**Proteome changes in ZAP-knockout human HFF-1 fibroblasts 48 h after cytomegalovirus infection (1 to 274 of 549)**

HFF-1 primary human foreskin fibroblasts lacking the antiviral protein ZAP (ZC3HAV1) were infected with human cytomegalovirus (HCMV) at MOI 0.1 or mock-treated, and compared after 48 h. ZAP is an interferon-inducible RNA-binding protein that destabilises cytosine-rich viral transcripts. The knockout was generated by CRISPR/Cas9 in a sorted pool of transduced cells, not a single clone.

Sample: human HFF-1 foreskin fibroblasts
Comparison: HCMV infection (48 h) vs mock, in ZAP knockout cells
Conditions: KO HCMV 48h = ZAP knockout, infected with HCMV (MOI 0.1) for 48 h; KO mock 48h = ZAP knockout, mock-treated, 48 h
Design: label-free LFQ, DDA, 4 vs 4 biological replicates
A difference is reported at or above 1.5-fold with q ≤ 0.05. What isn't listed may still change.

Of 4668 proteins tested, 306 were higher and 243 lower in “KO HCMV 48h” than in “KO mock 48h”.

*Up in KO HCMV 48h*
MX1 [P20591]	1800x, 4/4 agree, q=8e-09
IFIT2 [P09913]	1100x, 4/4 agree, q=7e-09
OAS3 [Q9Y6K5]	100x, 4/4 agree, q=1e-07
IFIT3 [O14879]	78x, 4/4 agree, q=2e-08
ZC3HAV1 [Q7Z2W4]	37x, 4/4 agree, q=1e-06
IFIT1 [P09914]	37x, 4/4 agree, q=8e-10
RIGI [O95786]	34x, 4/4 agree, q=5e-06
ISG15 [P05161]	34x, 4/4 agree, q=1e-09
PARP14 [Q460N5]	15x, 4/4 agree, q=6e-06
TYMP [P19971]	12x, 4/4 agree, q=1e-06
UBE2L6 [O14933]	9.2x, 4/4 agree, q=9e-07
DTX3L [Q8TDB6]	8.6x, 4/4 agree, q=4e-05
SAMHD1 [Q9Y3Z3]	8x, 4/4 agree, q=3e-09
TPX2 [Q9ULW0]	6.8x, 4/4 agree, q=8e-05
LGALS3BP [Q08380]	6.4x, 4/4 agree, q=0.0001
TK1 [P04183]	5.9x, 4/4 agree, q=3e-05
HLA-B [P01889]	5.9x, 4/4 agree, q=4e-08
PARP9 [Q8IXQ6]	5.5x, 4/4 agree, q=0.0004
ANLN [Q9NQW6]	5.3x, 4/4 agree, q=4e-07
PLAU [P00749]	5x, 4/4 agree, q=7e-06
WARS1 [P23381]	4.5x, 4/4 agree, q=8e-10
MKI67 [P46013]	4.5x, 4/4 agree, q=8e-05
UBA7 [P41226]	4.4x, 4/4 agree, q=1e-07
HLA-C [P10321]	4.3x, 4/4 agree, q=0.002
IFI35 [P80217]	4.3x, 4/4 agree, q=6e-06
RRM2 [P31350]	4.2x, 4/4 agree, q=2e-05
STAT1 [P42224]	4.1x, 4/4 agree, q=8e-10
TRIM21 [P19474]	4x, 4/4 agree, q=0.0008
AFF4 [Q9UHB7]	4x, 4/4 agree, q=4e-05
FAM210A [Q96ND0]	3.9x, 4/4 agree, q=0.002
PODXL [O00592]	3.9x, 4/4 agree, q=6e-06
PSMB9 [P28065]	3.8x, 4/4 agree, q=7e-08
SMTN [P53814]	3.8x, 4/4 agree, q=6e-08
APOL2 [Q9BQE5]	3.8x, 4/4 agree, q=2e-08
TDRD7 [Q8NHU6]	3.7x, 4/4 agree, q=2e-06
TAP2 [Q03519]	3.5x, 4/4 agree, q=5e-08
TOP2A [P11388]	3.5x, 4/4 agree, q=2e-08
NMI [Q13287]	3.3x, 4/4 agree, q=2e-05
PNPT1 [Q8TCS8]	3.2x, 4/4 agree, q=6e-08
TAP1 [Q03518]	3.2x, 4/4 agree, q=1e-07
NOLC1 [Q14978]	3.2x, 4/4 agree, q=0.0005
HERC5 [Q9UII4]	3.1x, 4/4 agree, q=0.0008
GPNMB [Q14956]	3x, 4/4 agree, q=0.0009
PARP12 [Q9H0J9]	2.9x, 4/4 agree, q=0.0005
DDX3Y [O15523]	2.9x, 4/4 agree, q=0.0008
SAMD9 [Q5K651]	2.8x, 4/4 agree, q=0.001
PTGS2 [P35354]	2.8x, 4/4 agree, q=1e-05
DPY30 [Q9C005]	2.8x, 4/4 agree, q=0.002
KIF2C [Q99661]	2.8x, 4/4 agree, q=0.0004
UHRF1 [Q96T88]	2.7x, 4/4 agree, q=4e-05
B2M [P61769]	2.7x, 4/4 agree, q=2e-06
KIF11 [P52732]	2.6x, 4/4 agree, q=0.0004
CASP1 [P29466]	2.6x, 4/4 agree, q=0.0008
RNF213 [Q63HN8]	2.6x, 4/4 agree, q=4e-07
STX17 [P56962]	2.6x, 4/4 agree, q=0.003
EIF2AK2 [P19525]	2.6x, 4/4 agree, q=1e-07
RDH13 [Q8NBN7]	2.5x, 4/4 agree, q=0.008
SQSTM1 [Q13501]	2.5x, 4/4 agree, q=2e-06
ICAM1 [P05362]	2.5x, 4/4 agree, q=1e-06
POLD1 [P28340]	2.5x, 4/4 agree, q=0.005
PSMB10 [P40306]	2.5x, 4/4 agree, q=9e-05
TMX4 [Q9H1E5]	2.5x, 4/4 agree, q=0.001
KPNA2 [P52292]	2.4x, 4/4 agree, q=2e-06
LAP3 [P28838]	2.4x, 4/4 agree, q=3e-07
ENO2 [P09104]	2.4x, 4/4 agree, q=5e-05
RIF1 [Q5UIP0]	2.4x, 4/4 agree, q=3e-05
KIF23 [Q02241]	2.4x, 4/4 agree, q=0.0004
TTC17 [Q96AE7]	2.4x, 4/4 agree, q=2e-05
LGALS8 [O00214]	2.3x, 4/4 agree, q=5e-05
CALCOCO1 [Q9P1Z2]	2.3x, 4/4 agree, q=5e-05
TMEM14C [Q9P0S9]	2.3x, 4/4 agree, q=0.05
PCM1 [Q15154]	2.3x, 4/4 agree, q=0.0003
PNP [P00491]	2.3x, 4/4 agree, q=3e-06
TRIM25 [Q14258]	2.2x, 4/4 agree, q=6e-06
MMP1 [P03956]	2.2x, 4/4 agree, q=0.0002
PHACTR4 [Q8IZ21]	2.2x, 4/4 agree, q=0.007
PANX1 [Q96RD7]	2.2x, 4/4 agree, q=0.006
DDX52 [Q9Y2R4]	2.2x, 4/4 agree, q=0.0003
BTN2A1 [Q7KYR7]	2.2x, 4/4 agree, q=0.003
HLA-A [P04439]	2.2x, 4/4 agree, q=2e-05
MTHFD2 [P13995]	2.2x, 4/4 agree, q=0.0006
CHMP7 [Q8WUX9]	2.2x, 4/4 agree, q=0.01
TAPBP [O15533]	2.1x, 4/4 agree, q=5e-05
DERL1 [Q9BUN8]	2.1x, 4/4 agree, q=0.006
DNAJC1 [Q96KC8]	2.1x, 4/4 agree, q=0.0002
TACC1 [O75410]	2.1x, 4/4 agree, q=0.003
PSMB8 [P28062]	2.1x, 4/4 agree, q=7e-05
SV2A [Q7L0J3]	2.1x, 4/4 agree, q=0.001
CMTR1 [Q8N1G2]	2.1x, 4/4 agree, q=7e-05
TUBA1A/TUBA3D/TUBA3C/… [Q71U36]	2.1x, 4/4 agree, q=0.03
SPAG7 [O75391]	2.1x, 4/4 agree, q=0.02
ATP6V0A2 [Q9Y487]	2.1x, 4/4 agree, q=0.001
IFIT5 [Q13325]	2.1x, 4/4 agree, q=2e-05
IFITM3 [Q01628]	2x, 4/4 agree, q=3e-05
RNGTT [O60942]	2x, 4/4 agree, q=0.001
RAB27B [O00194]	2x, 4/4 agree, q=0.0007
SQOR [Q9Y6N5]	2x, 4/4 agree, q=1e-07
SOD2 [P04179]	2x, 4/4 agree, q=0.0006
RACGAP1 [Q9H0H5]	2x, 4/4 agree, q=0.001
UTP18 [Q9Y5J1]	2x, 4/4 agree, q=0.001
SUZ12 [Q15022]	2x, 4/4 agree, q=0.003
GBP1 [P32455]	2x, 4/4 agree, q=5e-06
RB1 [P06400]	2x, 4/4 agree, q=0.0007
RBBP6 [Q7Z6E9]	2x, 4/4 agree, q=0.0007
PATL1 [Q86TB9]	2x, 4/4 agree, q=0.004
GOLT1B [Q9Y3E0]	1.9x, 4/4 agree, q=0.01
EMG1 [Q92979]	1.9x, 4/4 agree, q=0.008
XAB2 [Q9HCS7]	1.9x, 4/4 agree, q=0.005
IDH3A [P50213]	1.9x, 4/4 agree, q=0.001
STAT2 [P52630]	1.9x, 4/4 agree, q=7e-06
DDX10 [Q13206]	1.9x, 4/4 agree, q=0.001
NT5C3A [Q9H0P0]	1.9x, 4/4 agree, q=0.0004
PLK1 [P53350]	1.9x, 4/4 agree, q=0.01
IFI16 [Q16666]	1.9x, 4/4 agree, q=1e-06
UBAC2 [Q8NBM4]	1.9x, 4/4 agree, q=0.0009
MORC2 [Q9Y6X9]	1.9x, 4/4 agree, q=0.001
DPAGT1 [Q9H3H5]	1.9x, 4/4 agree, q=0.009
RRAGA/RRAGB [Q7L523]	1.9x, 4/4 agree, q=0.0003
EEF1A2 [Q05639]	1.9x, 4/4 agree, q=0.04
SOAT1 [P35610]	1.9x, 4/4 agree, q=0.0002
FGF2 [P09038]	1.9x, 4/4 agree, q=8e-05
HAX1 [O00165]	1.9x, 4/4 agree, q=0.002
DNAJC16 [Q9Y2G8]	1.9x, 4/4 agree, q=0.0004
LIG1 [P18858]	1.9x, 4/4 agree, q=0.002
ZC3H11A [O75152]	1.9x, 4/4 agree, q=0.0001
CDCP1 [Q9H5V8]	1.9x, 4/4 agree, q=0.0008

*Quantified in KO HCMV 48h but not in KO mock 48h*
OAS2 [P29728]	4/4 replicates
MX2 [P20592]	4/4 replicates
CMPK2 [Q5EBM0]	4/4 replicates
ISG20 [Q96AZ6]	4/4 replicates
HELZ2 [Q9BYK8]	4/4 replicates
BST2 [Q10589]	4/4 replicates
NMES1 [Q9C002]	4/4 replicates
PARP10 [Q53GL7]	4/4 replicates
RSAD2 [Q8WXG1]	4/4 replicates
HERC6 [Q8IVU3]	4/4 replicates
LGALS9 [O00182]	4/4 replicates
IFIH1 [Q9BYX4]	4/4 replicates
UBE2S [Q16763]	4/4 replicates
IFI44 [Q8TCB0]	4/4 replicates
CCNB1 [P14635]	4/4 replicates
FBXO6 [Q9NRD1]	4/4 replicates
KIF22 [Q14807]	4/4 replicates
SAMD9L [Q8IVG5]	4/4 replicates
AURKB [Q96GD4]	4/4 replicates

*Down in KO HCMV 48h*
COL3A1 [P02461]	89x, 4/4 agree, q=4e-09
COL1A1 [P02452]	17x, 4/4 agree, q=3e-10
COL1A2 [P08123]	10x, 4/4 agree, q=5e-10
GLG1 [Q92896]	8.4x, 4/4 agree, q=2e-08
PDGFRA [P16234]	5.7x, 3/3 agree, q=9e-07
PDCD4 [Q53EL6]	5.4x, 2/2 agree, q=2e-06
PCOLCE [Q15113]	4.9x, 3/3 agree, q=8e-06
ARMC9 [Q7Z3E5]	4.6x, 4/4 agree, q=3e-07
GPC1 [P35052]	4.1x, 4/4 agree, q=3e-08
CEMIP [Q8WUJ3]	3.9x, 4/4 agree, q=5e-05
COL12A1 [Q99715]	3.9x, 4/4 agree, q=5e-08
TMEM119 [Q4V9L6]	3.6x, 4/4 agree, q=0.0005
GJA1 [P17302]	3.6x, 3/3 agree, q=6e-05
TPM1 [P09493]	3.6x, 4/4 agree, q=9e-08
CD248 [Q9HCU0]	3.2x, 4/4 agree, q=1e-05
SHROOM3 [Q8TF72]	3.1x, 2/2 agree, q=0.0006
THBS1 [P07996]	3x, 4/4 agree, q=5e-09
TRHDE [Q9UKU6]	3x, 4/4 agree, q=1e-06
H1-3 [P16402]	3x, 4/4 agree, q=0.001
DAB2 [P98082]	2.9x, 4/4 agree, q=1e-05
PDE5A [O76074]	2.8x, 4/4 agree, q=0.003
TPM2 [P07951]	2.8x, 4/4 agree, q=1e-07
SPARC [P09486]	2.8x, 4/4 agree, q=8e-06
STING1 [Q86WV6]	2.7x, 4/4 agree, q=9e-05
SDC1 [P18827]	2.6x, 3/3 agree, q=4e-05
PTPN13 [Q12923]	2.6x, 4/4 agree, q=0.005
IRAG1 [Q9Y6F6]	2.6x, 4/4 agree, q=4e-05
CRABP2 [P29373]	2.5x, 4/4 agree, q=9e-06
CDKN1A [P38936]	2.5x, 4/4 agree, q=0.0002
LMOD1 [P29536]	2.5x, 4/4 agree, q=4e-05
PDGFRB [P09619]	2.5x, 4/4 agree, q=2e-06
CHMP2A [O43633]	2.5x, 2/2 agree, q=0.002
PTMS [P20962]	2.4x, 4/4 agree, q=0.0001
FSTL1 [Q12841]	2.4x, 4/4 agree, q=1e-05
COL5A2 [P05997]	2.4x, 4/4 agree, q=0.0001
DAP [P51397]	2.4x, 4/4 agree, q=0.008
PPP1R9B [Q96SB3]	2.4x, 4/4 agree, q=0.0001
FRMD6 [Q96NE9]	2.4x, 4/4 agree, q=0.0005
MXRA5 [Q9NR99]	2.4x, 4/4 agree, q=1e-05
MARCKS [P29966]	2.3x, 4/4 agree, q=1e-07
IGFBP5 [P24593]	2.3x, 4/4 agree, q=0.002
ARHGAP35 [Q9NRY4]	2.3x, 4/4 agree, q=0.0003
TNFRSF11B [O00300]	2.3x, 3/3 agree, q=0.0004
BICC1 [Q9H694]	2.2x, 3/3 agree, q=0.0005
COL5A1 [P20908]	2.2x, 4/4 agree, q=0.0004
FBLIM1 [Q8WUP2]	2.2x, 4/4 agree, q=0.0003
MXRA8 [Q9BRK3]	2.2x, 4/4 agree, q=1e-05
APPL2 [Q8NEU8]	2.2x, 4/4 agree, q=4e-06
SERF2 [P84101]	2.2x, 2/2 agree, q=0.01
ACO1 [P21399]	2.1x, 4/4 agree, q=2e-06
MAGED1 [Q9Y5V3]	2.1x, 4/4 agree, q=0.0003
CERCAM [Q5T4B2]	2.1x, 4/4 agree, q=0.008
LOX [P28300]	2.1x, 4/4 agree, q=9e-05
MYLK [Q15746]	2.1x, 4/4 agree, q=5e-07
IQGAP3 [Q86VI3]	2.1x, 4/4 agree, q=2e-05
DNAJB4 [Q9UDY4]	2.1x, 4/4 agree, q=1e-05
RDH10 [Q8IZV5]	2.1x, 4/4 agree, q=0.002
FZD7 [O75084]	2.1x, 3/3 agree, q=0.0006
RBPMS [Q93062]	2.1x, 4/4 agree, q=2e-05
SNX18 [Q96RF0]	2x, 4/4 agree, q=9e-06
SULF1 [Q8IWU6]	2x, 4/4 agree, q=0.0003
SUGP2 [Q8IX01]	2x, 4/4 agree, q=0.0002
PALLD [Q8WX93]	2x, 4/4 agree, q=6e-05
SMAD3 [P84022]	2x, 4/4 agree, q=0.002
OBSL1 [O75147]	2x, 2/2 agree, q=0.002
SGCD [Q92629]	2x, 4/4 agree, q=0.0002
MOXD1 [Q6UVY6]	2x, 4/4 agree, q=2e-05
CCDC80 [Q76M96]	2x, 3/3 agree, q=0.004
SYNPO2 [Q9UMS6]	1.9x, 4/4 agree, q=5e-05
FHL1 [Q13642]	1.9x, 4/4 agree, q=9e-06
DDAH2 [O95865]	1.9x, 4/4 agree, q=0.0003
LUM [P51884]	1.9x, 4/4 agree, q=0.0004
HPS6 [Q86YV9]	1.9x, 4/4 agree, q=0.005
CALD1 [Q05682]	1.9x, 4/4 agree, q=5e-05
WIPF1 [O43516]	1.9x, 4/4 agree, q=0.0007
NUCKS1 [Q9H1E3]	1.9x, 4/4 agree, q=0.004
CD81 [P60033]	1.9x, 4/4 agree, q=0.002
GALNT5 [Q7Z7M9]	1.9x, 4/4 agree, q=0.0003
FMN2 [Q9NZ56]	1.9x, 4/4 agree, q=0.0003
UACA [Q9BZF9]	1.9x, 4/4 agree, q=6e-06
C1orf198 [Q9H425]	1.9x, 4/4 agree, q=0.0004
NUMBL [Q9Y6R0]	1.9x, 3/3 agree, q=0.04
ITGA4 [P13612]	1.9x, 4/4 agree, q=0.0001
ADD3 [Q9UEY8]	1.9x, 4/4 agree, q=4e-05
CDH11 [P55287]	1.8x, 4/4 agree, q=0.0001
RPL36AL [Q969Q0]	1.8x, 4/4 agree, q=0.04
TTYH3 [Q9C0H2]	1.8x, 4/4 agree, q=0.05
MAP4K5 [Q9Y4K4]	1.8x, 4/4 agree, q=0.0006
KAT7 [O95251]	1.8x, 4/4 agree, q=0.0006
SLC6A6 [P31641]	1.8x, 4/4 agree, q=0.02
TAX1BP3 [O14907]	1.8x, 4/4 agree, q=0.01
RPL37A [P61513]	1.8x, 4/4 agree, q=0.01
OCC1 [Q8TAD7]	1.8x, 4/4 agree, q=0.0007
SYNPO [Q8N3V7]	1.8x, 4/4 agree, q=0.0001
HMGN2 [P05204]	1.8x, 4/4 agree, q=0.05
WASHC3 [Q9Y3C0]	1.8x, 3/3 agree, q=0.02
UBXN6 [Q9BZV1]	1.8x, 4/4 agree, q=0.002
WNK1 [Q9H4A3]	1.8x, 4/4 agree, q=0.005
ANKRD13A [Q8IZ07]	1.8x, 4/4 agree, q=0.0006
PAPSS2 [O95340]	1.8x, 4/4 agree, q=1e-05
PPP2R5E [Q16537]	1.8x, 4/4 agree, q=0.001
PAICS [P22234]	1.8x, 4/4 agree, q=0.0001
FBLN1 [P23142]	1.8x, 4/4 agree, q=0.0008
COMMD8 [Q9NX08]	1.8x, 4/4 agree, q=0.02
DENND2B [P78524]	1.8x, 3/3 agree, q=0.002
EPS8 [Q12929]	1.8x, 4/4 agree, q=4e-05
GLT8D1 [Q68CQ7]	1.8x, 4/4 agree, q=0.0005
SLC16A2 [P36021]	1.8x, 3/3 agree, q=0.03
TNS3 [Q68CZ2]	1.8x, 4/4 agree, q=4e-05
SHC1 [P29353]	1.8x, 4/4 agree, q=0.0008
FAT1 [Q14517]	1.8x, 4/4 agree, q=0.0001
SYNC [Q9H7C4]	1.8x, 4/4 agree, q=0.004
H1-5 [P16401]	1.7x, 4/4 agree, q=5e-06
AHNAK [Q09666]	1.7x, 4/4 agree, q=1e-07
INPP5A [Q14642]	1.7x, 4/4 agree, q=0.05
SNX17 [Q15036]	1.7x, 4/4 agree, q=0.0006
NEK7 [Q8TDX7]	1.7x, 4/4 agree, q=5e-05
LXN [Q9BS40]	1.7x, 4/4 agree, q=0.01
MYL9 [P24844]	1.7x, 4/4 agree, q=0.001
KHDRBS3 [O75525]	1.7x, 4/4 agree, q=0.0007
ATXN10 [Q9UBB4]	1.7x, 4/4 agree, q=0.0002
CDC42EP1 [Q00587]	1.7x, 4/4 agree, q=0.0007
CNN2 [Q99439]	1.7x, 4/4 agree, q=2e-05
PTPRS [Q13332]	1.7x, 2/2 agree, q=0.03
VASN [Q6EMK4]	1.7x, 4/4 agree, q=0.0001

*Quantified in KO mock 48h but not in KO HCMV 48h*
ADAMTS1 [Q9UHI8]	4/4 replicates
COLEC12 [Q5KU26]	4/4 replicates
CTHRC1 [Q96CG8]	4/4 replicates
OXTR [P30559]	4/4 replicates

Infection raises a broad set of interferon-stimulated proteins, including MX1, IFIT1–3, OAS2/3, STAT1, UBE2L6, UBA7 and IFIH1, while collagens I and III, PDGFRA and PCOLCE fall. ZAP itself still rises 37-fold on infection in these knockout cells, consistent with incomplete editing or truncated products in the pool. STING1 and p21 (CDKN1A) are among the decreased proteins.